# Plasma lipids of pregnant women at delivery compared with the first trimester (negative-ion lipidomics)

Blood plasma was drawn from the same Michigan cohort of pregnant women twice: in the first trimester and on admission for labor and delivery. Lipids were profiled by untargeted reversed-phase LC-MS in negative-ion mode. Pregnancy is accompanied by a marked rise in circulating lipids as the mother supplies the growing fetus, and this is most pronounced near term.

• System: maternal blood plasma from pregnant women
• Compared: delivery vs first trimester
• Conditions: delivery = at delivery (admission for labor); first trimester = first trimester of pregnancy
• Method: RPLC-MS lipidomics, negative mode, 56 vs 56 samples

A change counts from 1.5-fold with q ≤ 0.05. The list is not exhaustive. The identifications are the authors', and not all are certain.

Of 334 compounds compared, 47 were higher and 25 lower in “delivery” than in “first trimester”.

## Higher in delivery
compound	fold	same direction in	q
FAHFA 32:1	4.9x	47/56	1e-09
FAHFA 34:4	3.9x	44/56	2e-07
PE 34:3	3.6x	56/56	5e-27
PE 32:1	3.2x	55/56	3e-18
PE 32:2	3.2x	56/56	4e-17
FAHFA 36:1	2.7x	51/56	2e-09
FAHFA 38:6	2.5x	49/56	2e-07
FAHFA 38:4	2.3x	52/56	1e-08
PE 33:2	2.3x	55/56	5e-15
PE 36:6	2.2x	53/56	2e-10
FA 20:1	2.2x	52/56	1e-13
FAHFA 36:3	2.2x	45/56	6e-07
PE 38:7	2.1x	54/56	3e-18
FAHFA 34:5	2.1x	48/56	4e-08
PE 34:2	2.1x	56/56	4e-25
FAHFA 31:0	2.1x	49/56	5e-08
FAHFA 35:2	2.1x	43/56	7e-07
PE 34:4	2x	53/56	4e-09
FAHFA 42:4	2x	48/56	2e-07
PS 36:1	2x	55/56	4e-17
PE 37:6	2x	54/56	6e-13
FA 20:2	1.9x	49/56	6e-10
PE 33:1	1.9x	54/56	2e-09
FA 22:2	1.8x	51/56	5e-13
PE 36:5	1.8x	52/56	3e-10
FA 18:1	1.8x	47/56	5e-08
PE 35:2	1.8x	55/56	4e-14
PE 35:4	1.8x	52/56	7e-12
PE 36:4	1.8x	56/56	6e-28
PE 38:6	1.8x	56/56	1e-16
PE 35:3	1.7x	50/56	1e-06
Cer 36:0;O2	1.7x	53/56	9e-14
PE 36:1	1.7x	56/56	5e-14
PE 40:5	1.7x	54/56	7e-15
PE 40:7	1.7x	54/56	5e-13
FA 18:2	1.7x	45/56	3e-06
Cer 49:1;O2	1.6x	48/56	1e-06
PG 34:1	1.6x	51/56	4e-12
PG 32:1	1.6x	47/56	0.009
PE 36:3	1.6x	55/56	5e-12
PE 40:6	1.6x	54/56	8e-12
PE 30:0	1.6x	41/56	0.006
Cer 41:0;O3	1.6x	48/56	8e-05
PE 35:1	1.6x	53/56	4e-09
PI 34:1	1.6x	52/56	6e-08
PE 38:5	1.5x	55/56	6e-18
PE 36:2	1.5x	52/56	2e-11

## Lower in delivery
compound	fold	same direction in	q
LPC 20:5	3x	54/56	2e-15
LPC 18:2	2.7x	56/56	8e-25
LPC 20:4	2.4x	55/56	3e-22
LPC 18:3	2.2x	51/56	4e-12
LPE 20:4	2.2x	56/56	1e-22
LPC 20:3	2.1x	55/56	2e-20
LPE 18:2	2.1x	55/56	5e-13
LPC 18:1	2x	55/56	3e-21
LPC 22:5	2x	53/56	1e-13
LPC 20:0	2x	52/56	2e-12
LPC 17:1	2x	55/56	5e-13
LPC 22:6	2x	52/56	2e-12
LPC 18:0	1.9x	54/56	2e-16
LPC 20:2	1.9x	51/56	2e-11
LPE 20:3	1.9x	53/56	5e-12
LPC 16:1	1.7x	50/56	2e-10
LPC 15:0	1.7x	53/56	1e-11
LPC 14:0	1.7x	49/56	3e-08
PE P-37:4	1.7x	50/56	2e-08
PA 34:2	1.6x	49/56	2e-09
PC 39:4	1.6x	52/56	6e-11
LPE 18:1	1.6x	49/56	2e-07
LPE 22:6	1.6x	50/56	9e-10
LPC 20:1	1.5x	48/56	2e-07
LPC 16:0	1.5x	52/56	2e-13

Lysophosphatidylcholines of almost every chain length are lower at delivery, along with several lysophosphatidylethanolamines. Many diacyl phosphatidylethanolamines, free oleic acid and a set of fatty acid esters of hydroxy fatty acids (FAHFAs) are higher. Delivery samples were taken at admission for labor, when fasting state and labor stress were not controlled, and FAHFA assignments from untargeted MS are tentative.